== PROX1 Prospero homeobox protein 1 in Homo sapiens ==

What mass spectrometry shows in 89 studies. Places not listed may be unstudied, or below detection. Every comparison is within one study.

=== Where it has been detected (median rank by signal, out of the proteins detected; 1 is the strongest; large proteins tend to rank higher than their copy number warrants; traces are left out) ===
Hep3B2.1-7 cells [no. 800 of 6600 (1 study)]
oral squamous cell carcinoma [no. 1000 of 4600 (1 study)]
Huh7 cells (Homo sapiens with MERS coronavirus) [no. 1300 of 6900 (1 study)]
Huh7 cells (Homo sapiens with SARS coronavirus) [no. 1400 of 6500 (1 study)]
Huh7 cells (Homo sapiens with Severe acute respiratory syndrome coronavirus 2) [no. 1700 of 7600 (1 study)]
left atrium [no. 1500 of 5300 (1 study)]
right atrium [no. 1600 of 5300 (1 study)]
Huh7 cells (Homo sapiens with Zika virus) [no. 940 of 1800 (1 study)]
VL-17A cells [no. 1800 of 6100 (1 study)]
T-ALL cells [no. 1100 of 2100 (1 study)]
SW620 cells [no. 1900 of 6700 (4 studies, 1400 to 4400)]
Huh7 cells (Homo sapiens with Poliovirus) [no. 1000 of 1800 (1 study)]
Huh7 cells (Homo sapiens with Dengue virus) [no. 1000 of 1800 (1 study)]
Huh7 cells [no. 2200 of 7600 (7 studies, 1100 to 3400)]
HepaRG cells [no. 1200 of 2400 (1 study)]
SH-SY5Y cells [no. 2300 of 7500 (11 studies, middle half 1400 to 2500)]
patient-derived glioblastoma cells [no. 1900 of 4100 (1 study)]
SK-N-BE(2) cells [no. 2400 of 6600 (2 studies, 1900 to 3000)]
HepG2 cells [no. 2600 of 6700 (15 studies, middle half 2200 to 3400)]
dentate gyrus [no. 2400 of 4900 (1 study)]
colon goblet cells [no. 2800 of 6800 (1 study)]
dermal microvascular endothelial cells [no. 2800 of 6500 (1 study)]
SK-N-BE(2) cells (Homo sapiens with Human alphaherpesvirus 3) [no. 2700 of 5600 (1 study)]
SNU-423 cells [no. 3000 of 6600 (1 study)]
colon organoids [no. 3200 of 7500 (1 study)]
BE(2)-C cells [no. 3200 of 7400 (1 study)]
D283 Med cells [no. 3600 of 9600 (1 study)]
293T cells (Homo sapiens with Severe acute respiratory syndrome coronavirus 2) [no. 3200 of 7600 (1 study)]
hepatocytes [no. 2700 of 5200 (1 study)]
liver spheroids [no. 2900 of 5900 (1 study)]
293T cells [no. 3400 of 7600 (1 study)]
TT cells [no. 3500 of 8100 (1 study)]
NCI-H660 cells [no. 3900 of 9500 (1 study)]
KCNR cells [no. 3700 of 8700 (1 study)]
MD55A3 cells [no. 3500 of 7700 (1 study)]
transplanted colon organoids [no. 2800 of 4700 (1 study)]
SK-N-BE(2)-C cells [no. 2900 of 4700 (1 study)]
NBL-S cells [no. 2700 of 3900 (1 study)]
stem cell-derived islets [no. 2900 of 4700 (1 study)]
COR-L24 cells [no. 4300 of 8500 (1 study)]
Merkel cell carcinoma xenograft tumor (Homo sapiens with Mus musculus) [no. 5100 of 11000 (1 study)]
liver [no. 3900 of 5600 (3 studies, 2500 to 4000)]
liver endothelial cells [no. 5000 of 8400 (1 study)]
MAST109 cells [no. 5100 of 8700 (1 study)]
MCF-7 cells [no. 5000 of 7400 (1 study)]
HEK293 cells [no. 5700 of 8900 (3 studies, 2500 to 7000)]
Mast97 cells [no. 5900 of 8700 (1 study)]
LS180 cells [no. 6900 of 11000 (1 study)]

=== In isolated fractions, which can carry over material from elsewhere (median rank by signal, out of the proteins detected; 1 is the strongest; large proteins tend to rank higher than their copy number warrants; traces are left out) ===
Huh7 cells, nucleus [no. 250 of 4200 (1 study)]
angular gyrus, sarkosyl-insoluble fraction [no. 510 of 7500 (1 study)]

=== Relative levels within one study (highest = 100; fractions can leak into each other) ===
autonomic ganglia cancer cell lines 100, liver cancer cell lines 29, thyroid cancer cells 15, kidney cancer cell lines 13, down to esophagus cancer cell lines 6
TT cells 100, COR-L24 cells 65
Hep3B cells 100, Huh7 cells 87, HepG2 cells 55, HuH-6 cells 16, down to HuH-1 cells 10
Hep3B cells 100, Huh7 cells 87, HepG2 cells 55, Huh-6 cells 16, down to HuH-1 cells 10

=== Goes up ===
3D culture vs 2D culture, in human C3A hepatocellular carcinoma cells: 1.5x (n=3)
YRDC knockdown vs control knockdown, both in high threonine medium, in human GSC456 glioblastoma stem cells: 1.6x (n=4)
MLN4924 (2 µM, 24 h) vs DMSO, in human HEK293T cells: 2.1x (n=3)
day 8 vs day 0 of neuronal differentiation, in H9 human embryonic stem cells differentiating into induced neurons by NGN2 induction: 1.8x (n=2)
day 12 vs day 0 of neuronal differentiation, in H9 human embryonic stem cells differentiating into induced neurons by NGN2 induction: 2.2x (n=2)
day 7 of neuronal induction vs undifferentiated iPSCs, in human iPSC-derived cells carrying doxycycline-inducible NGN2, cultured feeder-free: quantified only in Day 7 neurons (n=3)
day 14 of neuronal induction vs undifferentiated iPSCs, in human iPSC-derived cells carrying doxycycline-inducible NGN2, cultured feeder-free: quantified only in Day 14 neurons (n=3)
day 3 of neuronal differentiation vs undifferentiated iPSCs, in human KOLF2.1J iPSCs differentiated into neurons in culture: quantified only in day 3 (n=5)
day 7 of neuronal differentiation vs undifferentiated iPSCs, in human KOLF2.1J iPSCs differentiated into neurons in culture: quantified only in day 7 (n=5)
day 17 of differentiation vs day 0 iPSCs, in human Ff-I01 iPSCs differentiated into hepatocyte-like cells in 2D culture: 9.3x (n=2)
day 21 of differentiation vs day 0 iPSCs, in human Ff-I01 iPSCs differentiated into hepatocyte-like cells in 2D culture: 8.7x (n=3)
hepatocellular carcinoma tumor vs adjacent non-tumor tissue, in liver tissue from patients with hepatocellular carcinoma: 2.2x (n=124)
large cell neuroendocrine carcinoma vs adenocarcinoma, in early-stage non-small cell lung cancer tumours: 5.9x (n=10)

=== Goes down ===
PNPLA3-I148M vs wild-type PNPLA3, in human Hep3B hepatoma cells with endogenous PNPLA3 (HiBiT-tagged): 1.3x (n=8)
Zika virus infection vs mock, in empty-vector control cells, in human Huh7.5 hepatoma cells transduced with lentivirus: 2.1x (n=4)
ATG12 knockout vs wild type, in human H9 embryonic stem cell-derived induced neurons at day 20 of differentiation: 1.3x (n=4)
retinoic acid (7 days) vs vehicle, in human SH-SY5Y neuroblastoma cells: 1.5x (n=3)
differentiated vs undifferentiated, wild type, in human SH-SY5Y neuroblastoma cells: 2x (n=3)
heterozygous USP7 knockout vs wild type, undifferentiated, in human SH-SY5Y neuroblastoma cells: 3.2x (n=3)
retinoic acid in 10% FBS for 6 days vs undifferentiated, in human SH-SY5Y neuroblastoma cells: 1.6x (n=3)
retinoic acid then retinoic acid plus TPA in 10% FBS for 6 days vs undifferentiated, in human SH-SY5Y neuroblastoma cells: 1.9x (n=3)
retinoic acid in 3% FBS for 6 days vs undifferentiated, in human SH-SY5Y neuroblastoma cells: 1.8x (n=3)
retinoic acid then retinoic acid plus TPA in 3% FBS for 6 days vs undifferentiated, in human SH-SY5Y neuroblastoma cells: 2.2x (n=3)
differentiation for 10 days vs undifferentiated, wild type, in human SH-SY5Y neuroblastoma cells: quantified only in WT undifferentiated (n=3)
VZV infection (48 h) vs uninfected, in human SK-N-BE2 neuroblastoma cells: 1.9x (n=12)
hypoxia vs normoxia, both at pH 6.4, in human SW1222 colorectal cancer cells: 3x (n=3)
acidic pH 6.4 vs pH 7.4, both in hypoxia, in human SW1222 colorectal cancer cells: 3.3x (n=3)
oxaliplatin vs untreated, both with OGT knockdown, in human SW620 colorectal cancer cells: 13x (n=3)

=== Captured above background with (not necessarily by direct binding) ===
HDAC1-FLAG pull-down vs control pull-down, in anti-FLAG pull-downs from human HAP1 cells: quantified only in HDAC1-FLAG (n=3)
MAFG miniTurbo pull-down (DMSO) vs NLS-miniTurbo control, in streptavidin pull-downs of biotinylated proteins from human HEK293T cells expressing miniTurbo fusions: quantified only in MAFG DMSO (n=2)
EZH2 ProtA-TurboID vs IgG control, after DMSO, in human NCI-H69 small cell lung cancer cells: 4.8x (n=3)
HA-NPHP4 wild-type pull-down vs HA-GFP alone, in anti-HA pull-downs from human SK-N-BE2 neuroblastoma cells expressing HA-tagged proteins: 7.4x (n=4)
HA-NPHP4 S862N pull-down vs HA-GFP alone, in anti-HA pull-downs from human SK-N-BE2 neuroblastoma cells expressing HA-tagged proteins: 8.9x (n=4)
Flag-Tet2CD pull-down vs empty vector pull-down, in anti-FLAG pull-downs from human SW620 colon cancer cells: quantified only in SW620 Tet2CD (n=3, technical repeats)
anti-SUMO2/3 IP vs control IgG IP, in wild-type cells, in immunoprecipitates from human U2OS cells: quantified only in WT SUMO2/3 IP (n=3)
anti-SUMO2/3 IP vs control IgG IP, in SENP3 knockout cells, in immunoprecipitates from human U2OS cells: quantified only in KO SUMO2/3 IP (n=3)

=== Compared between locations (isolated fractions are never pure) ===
HepG2 cells vs PH5CH hepatocytes, in Homo sapiens: quantified only in HepG2 (n=3)

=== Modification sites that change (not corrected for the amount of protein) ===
S179 phosphorylation (Q92786): LB-100 (4 µM, 12 h) vs untreated, in human SW-480 colorectal adenocarcinoma cells: 1.6x lower (n=4)
S199 phosphorylation (Q92786): 10% serum (10 min) vs untreated, in human cardiac myocytes (HCM) in culture: 4.9x lower (n=4)
S199 phosphorylation (Q92786): PIM3 overexpression vs control, in human liver cancer cells: 1.6x higher (n=3)
S199 phosphorylation (Q92786): LB-100 (4 µM, 12 h) vs untreated, in human SW-480 colorectal adenocarcinoma cells: 2x lower (n=4)
S199 phosphorylation (Q92786): 10 µM L41 (72 h) vs untreated, in human U251 glioblastoma cells: 2.4x higher (n=4)
S291 phosphorylation (Q92786): LB-100 (4 µM, 12 h) vs untreated, in human SW-480 colorectal adenocarcinoma cells: 2x lower (n=4)
S511 phosphorylation (Q92786): 4 days vs 0 min of differentiation, in human pluripotent stem cells differentiating into cerebral organoids: 2.1x higher (n=4)
S511 phosphorylation (Q92786): 8 days vs 0 min of differentiation, in human pluripotent stem cells differentiating into cerebral organoids: 3.1x higher (n=4)
S511 phosphorylation (Q92786): LB-100 (4 µM, 12 h) vs untreated, in human SW-480 colorectal adenocarcinoma cells: 2.2x lower (n=4)
S514 phosphorylation (Q92786): 10% serum (10 min) vs untreated, in human HepG2 cells: 2.5x lower (n=4)